Immunity related GTPase Q (IRGQ), Bos taurus

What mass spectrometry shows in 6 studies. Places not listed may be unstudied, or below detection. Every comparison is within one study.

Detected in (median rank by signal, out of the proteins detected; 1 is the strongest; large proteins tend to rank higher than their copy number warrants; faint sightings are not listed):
* arcuate nucleus  rank 2000 of 4300 (1 study)
* granulosa cells  rank 2000 of 4100 (1 study)
* MDBK cells  rank 2000 of 3100 (1 study)
* MDBK cells (Bos taurus with Caprine alphaherpesvirus 1)  rank 2000 of 3100 (1 study)
* submandibular gland  rank 2100 of 3100 (1 study)
* kidney  rank 3200 of 5200 (1 study)
* testis  rank 3000 of 4400 (1 study)